Proteins bound to untreated Xenopus laevis sperm chromatin in egg extract (rows 1–266 of 1064)

Demembranated Xenopus laevis sperm chromatin was incubated in a non-licensing egg extract, which cannot load the replicative helicase, so the DNA is not replicated. After 30 minutes the chromatin was spun out of the extract and its bound proteins were identified by label-free mass spectrometry. This untreated (mock) chromatin serves as the reference for damaged DNA in the same experiment.

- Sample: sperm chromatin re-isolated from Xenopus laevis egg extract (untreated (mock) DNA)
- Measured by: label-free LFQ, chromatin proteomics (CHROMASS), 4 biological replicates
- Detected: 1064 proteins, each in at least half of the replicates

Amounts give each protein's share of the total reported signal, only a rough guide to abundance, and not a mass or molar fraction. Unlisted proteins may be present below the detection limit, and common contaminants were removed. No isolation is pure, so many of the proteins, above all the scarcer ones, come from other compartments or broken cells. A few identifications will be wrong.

1. actg1 – Actin, cytoplasmic 2 [A2BDB0]  17%
2. XELAEV_18041763mg – Uncharacterized protein [A0A1L8F1S1]  12%
3. parp1 – Poly [ADP-ribose] polymerase 1 [P31669]  3.9%
4. XELAEV_18022865mg – Uncharacterized protein [A0A1L8GLK0]  2.7%
5. LOC397919 – LOC397919 protein [B7ZR96]  2.4%
6. rcc2 – Protein RCC2 homolog [Q52KW8]  2.1%
7. rad50.L – DNA repair protein RAD50.L [A0A1L8GXM0]  1.5%
8. supt16h – FACT complex subunit SPT16 [Q9W603]  1.4%
9. rbbp7 – Histone-binding protein RBBP7 [Q8AVH1]  1.3%
10. smarcc1 – Smarcc1 protein [Q7ZY22]  1.2%
11. LOC733436 – LOC733436 protein [Q2VPE9]  1.2%
12. nop56 – XNop56 protein [Q90W60]  1.1%
13. ssrp1 – FACT complex subunit SSRP1 [Q9W602]  1.1%
14. brd4-a – Bromodomain-containing protein 4A [Q08D75]  1.1%
15. xNopp180 – XNopp180 protein [Q6GP20]  1%
16. chd4 – B230399n07 protein [Q7ZWN3]  0.97%
17. XHp1-gamma – Heterochromatin protein 1 gamma [Q802A8]  0.95%
18. XELAEV_18036567mg – Uncharacterized protein [A0A1L8FPT5]  0.91%
19. ehmt1 – Histone-lysine N-methyltransferase EHMT1 isoform X6 [A0A1L8F5Y0]  0.89%
20. XELAEV_18028549mg – Histone H4 [A0A1L8G0X3]  0.87%
21. ehmt2 – Histone-lysine N-methyltransferase EHMT2 isoform X2 [A0A1L8F8K0]  0.87%
22. topbp1-A/topbp1-B – DNA topoisomerase 2-binding protein 1-A [Q800K6]  0.86%
23. npm2 – Nucleoplasmin [A0A1L8GRP4]  0.86%
24. aurkb-a – Aurora kinase B-A [Q6DE08]  0.83%
25. LOC397937 – Replication protein A subunit [Q6NRZ5]  0.8%
26. fanci – Fanconi anemia complementation group I transcript variant 1 [D2JYR7]  0.76%
27. act2/act3/actc1 – Actin, alpha skeletal muscle 2 [P10995]  0.74%
28. top2a – DNA topoisomerase 2 [Q6INT0]  0.74%
29. MGC78950 – MGC78950 protein [Q6DEC4]  0.73%
30. actb – Actin, cytoplasmic 1 [O93400]  0.71%
31. ubb – Polyubiquitin [P62972]  0.7%
32. hells – HELLS protein [Q6DD35]  0.67%
33. snu13 – NHP2-like protein 1 [Q5XH16]  0.67%
34. hist1h2aa – Histone H2A [Q6DKE3]  0.64%
35. lig3 – DNA ligase [Q8UVU2]  0.62%
36. XELAEV_18037911mg – Bifunctional polynucleotide phosphatase/kinase [A0A1L8FHD3]  0.61%
37. XELAEV_18023768mg – FA complementation group D2 L homeolog isoform X1 [A0A1L8GP71]  0.6%
38. sumo3 – Small ubiquitin-related modifier 3 [Q7SZ22]  0.42%
39. adnp – Activity-dependent neuroprotector Homeobox protein [A0A1L8ESP4]  0.4%
40. smarce1 – SWI/SNF-related matrix-associated actin-dependent regulator of chromatin subfamily E member 1 [A0A1L8EKR5]  0.39%
41. mre11 – Double-strand break repair protein MRE11 [Q9W6K1]  0.38%
42. xrcc1 – Xrcc1-prov protein [Q7ZXE5]  0.38%
43. uhrf1 – E3 ubiquitin-protein ligase UHRF1 [B6CHA3]  0.38%
44. BRCA1 – Breast and ovarian cancer susceptibility protein [B7ZRE7]  0.37%
45. hdac1-b – Probable histone deacetylase 1-B [O42227]  0.36%
46. 53BP1 – TP53-binding protein 1 [Q4U2I1]  0.36%
47. XELAEV_18012108mg – Uncharacterized protein [A0A1L8HEB9]  0.34%
48. atrx – DNA helicase [A0A1L8F729]  0.34%
49. LOC100158394 – LOC100158394 protein [Q08AX4]  0.32%
50. smc6 – Structural maintenance of chromosomes protein 6 [Q6P9I7]  0.3%
51. ISWI – Imitation switch ISWI [Q9DF71]  0.3%
52. XELAEV_18032733mg – Uncharacterized protein [A0A1L8FQA2]  0.3%
53. XELAEV_18013589mg – Uncharacterized protein [A0A1L8HIH6]  0.29%
54. PCNA – Proliferating cell nuclear antigen [Q9I893]  0.28%
55. smc3 – Structural maintenance of chromosomes protein 3 [O93309]  0.28%
56. hspa8 – MGC53952 protein [Q7ZTK6]  0.28%
57. rad51-a – DNA repair protein RAD51 homolog A [Q91918]  0.27%
58. orc2 – Origin recognition complex subunit 2 [Q91628]  0.27%
59. ruvbl2 – RuvB-like 2 [Q9DE27]  0.25%
60. brd4 – Uncharacterized protein [A0A1L8H2F1]  0.25%
61. XELAEV_18041489mg – Uncharacterized protein [A0A1L8F125]  0.24%
62. rfc4 – RFC2 protein [Q76LD2]  0.23%
63. nop10 – Uncharacterized protein [A5D6R5]  0.23%
64. XELAEV_18041728mg – Structural maintenance of chromosomes protein [A0A1L8F1L3]  0.23%
65. cttn – MGC80961 protein [Q6GNQ0]  0.23%
66. LOC100158273 – AT-rich interactive domain-containing protein 2 isoform X1 [A0A1L8GUB1]  0.23%
67. sall4 – Zinc finger transcription factor SALL4 [Q7T184]  0.22%
68. birc5.1-b – Baculoviral IAP repeat-containing protein 5.1-B [Q4R1J6]  0.21%
69. mtbp – Mdm2-binding protein [Q6NRW0]  0.21%
70. daxx – LOC446279 protein [Q2KHQ3]  0.21%
71. cdyl – Chromodomain Y-like protein isoform X1 [A0A1L8FS80]  0.21%
72. rpa2-b – Replication protein A 32 kDa subunit-B [A1L2H9]  0.19%
73. LOC403373 – Nibrin [B7ZR99]  0.19%
74. XELAEV_18046130mg – Exportin-2 [A0A1L8ELC5]  0.19%
75. lmnb3.L – Lamin-B3 [P10999]  0.18%
76. rfc2 – MGC81391 protein [Q6NRU3]  0.18%
77. sfpq – Splicing factor, proline- and glutamine-rich isoform X1 [A0A1L8H7P1]  0.18%
78. LOC398558 – LOC398558 protein [Q3B8K0]  0.18%
79. rbbp4-a – Histone-binding protein RBBP4-A [O93377]  0.18%
80. ubtf-a – Nucleolar transcription factor 1-A [P25979]  0.18%
81. XELAEV_18031884mg – Structural maintenance of chromosomes flexible hinge domain-containing protein 1 [A0A1L8FYP6]  0.17%
82. actl6a – Baf53a-pending-prov protein [Q7ZYI5]  0.17%
83. fanca – Fanconi anemia complementation group A [Q4VT51]  0.17%
84. XELAEV_18009547mg – MGC53266 protein [Q7ZXD0]  0.16%
85. XELAEV_18017300mg – Drebrin [A0A1L8GXW8]  0.16%
86. pole3 – CHRAC17 protein [Q6WSQ3]  0.16%
87. XELAEV_18013645mg – Uncharacterized protein [A0A1L8HIN4]  0.16%
88. ruvbl1 – RuvB-like 1 [Q9DE26]  0.15%
89. wrn – Bifunctional 3'-5' exonuclease/ATP-dependent helicase WRN [O93530]  0.15%
90. hist1h2ad – Histone H2A type 1 [P06897]  0.15%
91. nhp2 – Uncharacterized protein [A0A1L8GUY5]  0.15%
92. rpa3 – LOC495401 protein [Q5U510]  0.15%
93. XELAEV_18030736mg – Uncharacterized protein [A0A1L8FVF0]  0.15%
94. XELAEV_18006024mg – Uncharacterized protein [A0A1L8HVT9]  0.14%
95. XELAEV_18038552mg – Uncharacterized protein [A0A1L8F6U4]  0.14%
96. phf10 – PHD finger protein 10 [Q63ZP1]  0.14%
97. mta1 – MGC83916 protein [Q640Z4]  0.14%
98. XELAEV_18018893mg – Uncharacterized protein [A0A1L8H2Q6]  0.14%
99. smarca4.S – Brg1 [Q4VQ79]  0.14%
100. XELAEV_18016499mg – Uncharacterized protein [A0A1L8HBE3]  0.14%
101. atr – Serine/threonine-protein kinase atr [Q9DE14]  0.13%
102. gar1 – H/ACA ribonucleoprotein complex subunit [A0A1L8HLZ2]  0.13%
103. XELAEV_18029664mg – Non-structural maintenance of chromosomes element 3 homolog [A0A1L8G3Z0]  0.13%
104. atad2b – ATPase family, AAA domain containing 2B L homeolog isoform X1 [A0A1L8GBQ6]  0.13%
105. ddb1 – DNA damage-binding protein 1 [Q6P6Z0]  0.13%
106. zmym3 – Zinc finger MYM-type protein 3 [A0A1L8F6Y9]  0.12%
107. vcp – Transitional endoplasmic reticulum ATPase [P23787]  0.12%
108. birc5.1-a – Baculoviral IAP repeat-containing protein 5.1-A [Q8JGN5]  0.12%
109. XELAEV_18018579mg – Nuclear pore complex protein Nup133 [A0A1L8H1I9]  0.12%
110. XELAEV_18017316mg – BRCA1-A complex subunit RAP80 [A0A1L8GY09]  0.12%
111. Rif1 – Uncharacterized protein [A0A1L8EP28]  0.12%
112. MGC80325 – MGC80325 protein [Q6GQ59]  0.12%
113. brwd3 – Bromodomain and WD repeat-containing protein 3 isoform X2 [A0A1L8F7R5]  0.12%
114. hmga2 – MGC81571 protein [Q641H4]  0.11%
115. p54nrb – 54 kD nuclear RNA-binding protein [Q2V0J2]  0.11%
116. ncl – Nucleolin [P20397]  0.11%
117. XELAEV_18011610mg – Fanconi anemia group B protein [A0A1L8HCW5]  0.11%
118. ranbp2 – Nuclear pore complex protein Nup153 [A0A1L8HGL2]  0.11%
119. actr3-b – Actin-related protein 3-B [A0A1L8EV45]  0.11%
120. ints5 – Integrator complex subunit 5 [A0A1L8GJU2]  0.1%
121. LOC100158391 – LOC100158391 protein [Q08AX8]  0.1%
122. rnf168 – E3 ubiquitin-protein ligase RNF168 [A0A1L8GB89]  0.1%
123. req-a – Zinc finger protein ubi-d4 A [Q9W638]  0.1%
124. dbnl-b – Drebrin-like protein B [Q6GM14]  0.1%
125. coil – Coilin [Q09003]  0.1%
126. kpna1 – Importin subunit alpha-5 [P52170]  0.098%
127. wdr76 – WD repeat-containing protein 76 [Q4KLQ5]  0.098%
128. baz1a – Uncharacterized protein [A0A1L8FAQ0]  0.097%
129. smarcb1 – SWI/SNF-related matrix-associated actin-dependent regulator of chromatin subfamily B member 1 [Q6GQ82]  0.095%
130. cabin1 – Calcineurin-binding protein cabin-1 [A0A1L8I0F0]  0.095%
131. rtel1 – Regulator of telomere elongation helicase 1 [A0A1L8ET84]  0.094%
132. elmsan1 – Mitotic deacetylase-associated SANT domain protein isoform X2 [A0A1L8FAG0]  0.094%
133. set – TAF-Ibeta1 [Q9PVV6]  0.094%
134. XELAEV_18045289mg – Uncharacterized protein [A0A1L8EXV3]  0.093%
135. nup85 – Nuclear pore complex protein Nup85 [Q68FJ0]  0.093%
136. XELAEV_18021930mg – Uncharacterized protein [A0A1L8GIX3]  0.092%
137. zhx3 – MGC83579 protein [Q6GPL2]  0.092%
138. orc5 – MGC114641 protein [Q4V867]  0.089%
139. capza1 – F-actin-capping protein subunit alpha-1 [P25229]  0.088%
140. LOC446940 – LOC446940 protein [Q2TAH4]  0.088%
141. tcof1 – Treacher Collins-Franceschetti syndrome 1 S homeolog isoform X9 [A0A1L8GR90]  0.088%
142. XELAEV_18027829mg – Rootletin [A0A1L8GBB1]  0.087%
143. orc3l – Orc3l protein [Q7ZTR4]  0.085%
144. nhp2l1 – Hoip-prov protein [Q7ZWY8]  0.084%
145. nup107 – LOC100037138 protein [A2RV69]  0.084%
146. XELAEV_18015066mg – Uncharacterized protein [A0A1L8H7D1]  0.083%
147. rad18 – E3 ubiquitin ligase [W0UQE8]  0.082%
148. XELAEV_18044554mg – Origin recognition complex subunit 4 [A0A1L8EVT2]  0.081%
149. XELAEV_18015328mg – Histone-binding protein RBBP7 isoform X2 [A0A1L8H841]  0.081%
150. atm – Ataxia telangiectasia mutated [Q5MPF8]  0.08%
151. atf7ip – Uncharacterized protein [A0A1L8GNC0]  0.08%
152. XELAEV_18015150mg – Uncharacterized protein [A0A1L8H7L5]  0.079%
153. h3-5 – Histone H3.3 [Q6PI79]  0.079%
154. orc1 – Origin recognition complex protein 1 [P70049]  0.078%
155. rfc3 – MGC115007 protein [Q4QQP4]  0.078%
156. actr2-b/actr2-a – Actin-related protein 2-B [Q7ZXV3]  0.077%
157. arpc1a-a – Actin-related protein 2/3 complex subunit 1A-A [Q8AVT9]  0.076%
158. Q91431 – Nuclear factor 7, ovary  0.076%
159. slf1 – Uncharacterized protein [A0A1L8I1R9]  0.075%
160. ints13 – Integrator complex subunit 13 [Q6GLY5]  0.075%
161. smc5 – Structural maintenance of chromosomes protein 5 [Q805A1]  0.075%
162. XELAEV_18039612mg – Uncharacterized protein [A0A1L8F9Q1]  0.075%
163. b4 – Protein B4 [P15308]  0.075%
164. nup37 – MGC83926 protein [Q66IZ6]  0.074%
165. DDX5 – DDX5 protein [Q63ZR1]  0.074%
166. smtn – MGC68765 protein [Q6P7F7]  0.074%
167. nup43 – MGC154553 protein [Q05AW3]  0.074%
168. XELAEV_18033984mg – Zinc fingers and homeoboxes protein 2 [A0A1L8FTV3]  0.073%
169. A0A1X9RKF2 – Mediator of DNA damage checkpoint protein 1  0.073%
170. hira – Protein HIRA [Q8QFR2]  0.072%
171. arid2 – AT-rich interactive domain-containing protein 2 isoform X2 [A0A1L8GYP5]  0.071%
172. XELAEV_18030905mg – Uncharacterized protein [A0A1L8FVW5]  0.07%
173. kif2c – Kinesin-like protein KIF2C [Q91636]  0.07%
174. rangap1 – Rangap1-prov protein [Q7ZY43]  0.07%
175. XELAEV_18013768mg – Uncharacterized protein [A0A1L8HJ40]  0.069%
176. ran – GTP-binding nuclear protein Ran [P52301]  0.069%
177. brd7 – BRD7 protein [Q802C4]  0.069%
178. ints1 – Uncharacterized protein [A0A1L8EXS4]  0.068%
179. MGC83104 – Uncharacterized protein LOC414454 isoform X3 [A0A1L8ETE2]  0.068%
180. XELAEV_18043196mg – Uncharacterized protein [A0A1L8ERZ6]  0.067%
181. BARD1 – BARD1 protein [B7ZR58]  0.066%
182. XELAEV_18009638mg – Uncharacterized protein [A0A1L8HMW9]  0.066%
183. XELAEV_18014137mg – Replication protein A subunit [A0A1L8H4R2]  0.066%
184. rbbp8 – DNA endonuclease RBBP8 [Q6GNV6]  0.065%
185. chrac1 – Chromatin accessibility complex protein 1 [A0A1L8FU25]  0.065%
186. cbx5 – Cbx5-prov protein [Q802A7]  0.065%
187. rae1.S – Rae1 protein homolog [Q7ZZY7]  0.064%
188. krt8 – Uncharacterized protein [A0A1L8HIP9]  0.064%
189. smarcal1 – Uncharacterized protein [A0A1L8EVE4]  0.064%
190. incenp-a – Inner centromere protein A [O13024]  0.063%
191. rpa2-a – Replication protein A 32 kDa subunit-A [Q6IP18]  0.062%
192. gatad2a – GATA zinc finger domain containing 2A L homeolog [Q9PUM7]  0.062%
193. ttf2 – Transcription termination factor 2 [Q6NRX8]  0.06%
194. sub1 – MGC81442 protein [Q6NTX9]  0.06%
195. rfc1 – Replication factor C subunit 1 [A0A1L8HTJ6]  0.059%
196. XELAEV_18028568mg – Zinc finger protein 318 isoform X1 [A0A1L8G0U9]  0.059%
197. cdk9-b – Cyclin-dependent kinase 9-B [Q7ZX42]  0.059%
198. LOC495429 – LOC495429 protein [Q5U4U8]  0.059%
199. erh – Enhancer of rudimentary homolog [Q71U69]  0.059%
200. mnat1 – CDK-activating kinase assembly factor MAT1 [P51951]  0.058%
201. atrip – Atrip protein [B7ZS92]  0.057%
202. XELAEV_18034644mg – SMC5-SMC6 complex localization factor protein 2-like [A0A1L8FJB7]  0.057%
203. XELAEV_18030644mg – Uncharacterized protein [A0A1L8FV65]  0.056%
204. XELAEV_180328791mg – Uncharacterized protein [A0A1L8FQP5]  0.055%
205. hmgb2 – MGC52825 protein [Q32NS7]  0.055%
206. seh1l-b – Nucleoporin SEH1-B [Q6GNF1]  0.055%
207. mta2 – Metastasis associated 1-like protein [Q9PUN0]  0.055%
208. rcc1 – Regulator of chromosome condensation [P25183]  0.054%
209. XELAEV_18011175mg – FA complementation group G S homeolog isoform X1 [A0A1L8HS68]  0.054%
210. XELAEV_18034528mg – Uncharacterized protein [A0A1L8FIZ1]  0.053%
211. XELAEV_18045560mg – DNA topoisomerase [A0A1L8EYN9]  0.053%
212. nsmce2 – E3 SUMO-protein ligase NSE2 [Q7ZXH2]  0.052%
213. tdp1 – Tdp1-prov protein [Q6DFE8]  0.052%
214. Xsal-3 – Xsal-3 long form [Q9PVN7]  0.051%
215. ccnt2 – MGC81210 protein [Q642S5]  0.051%
216. arpc3-a – Actin-related protein 2/3 complex subunit 3-A [A1DPK7]  0.051%
217. nup50 – LOC503675 protein [Q6DCU3]  0.051%
218. XELAEV_18037988mg – Capping protein beta subunit [A1DPL0]  0.051%
219. aptx – Aprataxin [Q7T287]  0.051%
220. lig1 – DNA ligase [A0A1L8FMV1]  0.051%
221. LOC733254 – PHD finger protein 20-like protein 1 [A0A1L8FTU5]  0.05%, detected in 3 of 4
222. krt19 – MGC83069 protein [Q6IRP5]  0.049%
223. inip – SOSS complex subunit C [Q8AVV6]  0.048%
224. polk – DNA polymerase kappa [Q6DFE4]  0.048%
225. lmnb1 – Lmnb1-prov protein [Q8AVZ3]  0.048%
226. sec13 – Sec13l1 protein [Q7ZYJ8]  0.048%
227. tp53bp1 – TP53-binding protein 1 [A0A1L8H0P7]  0.047%
228. XELAEV_18032341mg – Uncharacterized protein [A0A1L8FZX9]  0.047%
229. ss18 – Ss18-prov protein [Q7ZXW1]  0.047%
230. RAD26 – Uncharacterized protein [A0A1L8GP12]  0.047%
231. gtf2h1 – Gtf2h1-prov protein [Q7ZX12]  0.046%
232. cul4b – MGC115611 protein [Q498E8]  0.046%
233. XELAEV_18015288mg – Integrator complex subunit 2 S homeolog isoform X1 [A0A1L8H7Z9]  0.046%
234. NabKin – Nuclear and meiotic actin-bundling kinesin [R4JU55]  0.046%
235. XELAEV_18010863mg – General transcription factor IIH subunit [A0A1L8HRB0]  0.046%
236. psmc3ip – Homologous-pairing protein 2 homolog [Q63ZL2]  0.045%
237. hdac1-a – Probable histone deacetylase 1-A [Q91695]  0.045%
238. XELAEV_18025231mg – Uncharacterized protein [A0A1L8GFT3]  0.045%
239. rpl10a – Large ribosomal subunit protein uL1 [Q7ZYS8]  0.044%
240. XELAEV_18027167mg – Histone deacetylase [A0A1L8G8Y0]  0.044%
241. sf3b3 – Uncharacterized protein [A0A1L8GLL3]  0.044%
242. LOC398563 – LOC398563 protein [Q6GNA3]  0.043%
243. champ1 – LOC100036948 protein [A1L2T7]  0.043%
244. babam2 – BRISC and BRCA1-A complex member 2 [Q6GPL9]  0.043%
245. hcfc1 – Host cell factor 1 [A0A1L8F1Q9]  0.043%
246. XELAEV_18010392mg – Coronin [Q9PWG8]  0.043%
247. arpc2-b/arpc2-a – Actin-related protein 2/3 complex subunit 2-B [Q6IRB1]  0.043%
248. brcc3 – Lys-63-specific deubiquitinase BRCC36 [Q66GV6]  0.042%
249. baz1b – Uncharacterized protein [A0A1L8HDI8]  0.042%
250. XELAEV_18023518mg – Uncharacterized protein [A0A1L8GNC8]  0.041%
251. LOC495409 – Integrator complex subunit 3 [A0A1L8FD93]  0.04%
252. kpna2 – Importin subunit alpha [Q7ZYI0]  0.04%
253. ddx21-b – Nucleolar RNA helicase 2-B [Q9DF36]  0.04%
254. tpr – Nucleoprotein TPR [Q5EE04]  0.04%
255. nsmce1 – Non-structural maintenance of chromosomes element 1 homolog [Q6PAF4]  0.04%
256. Xcdc6 – Cell division control protein [Q6NRZ9]  0.039%
257. MGC82267 – MGC82267 protein [Q6NRR6]  0.039%
258. ctbp2 – C-terminal-binding protein 2 [Q9W758]  0.038%
259. psip1 – LOC398545 protein [Q6NRM3]  0.038%
260. XELAEV_18018489mg – RecQ-like DNA helicase BLM [A0A1L8H1D5]  0.038%
261. rad21 – Double-strand-break repair protein rad21 homolog [O93310]  0.038%
262. ercc2 – General transcription and DNA repair factor IIH helicase subunit XPD [A0A1L8F8A3]  0.038%
263. XELAEV_18003062mg – Uncharacterized protein [A0A1L8EK25]  0.038%
264. XELAEV_18019995mg – Serine/threonine-protein phosphatase [A0A1L8GR14]  0.037%
265. pola1 – DNA polymerase alpha catalytic subunit [Q9DE46]  0.037%
266. pinx1 – PIN2 (TERF1) interacting telomerase inhibitor 1 L homeolog [Q6DJK8]  0.036%

Chromatin and DNA-repair factors dominate the list, including PARP1, the FACT subunits SPT16 and SSRP1, RCC2, HP1 gamma, the methyltransferases EHMT1 and EHMT2, and the Fanconi anemia proteins FANCI and FANCD2. Cytoplasmic actin ranks highest, a common finding when chromatin is pelleted from crude egg extract. The values are each protein's percentage share of the total signal, not absolute amounts.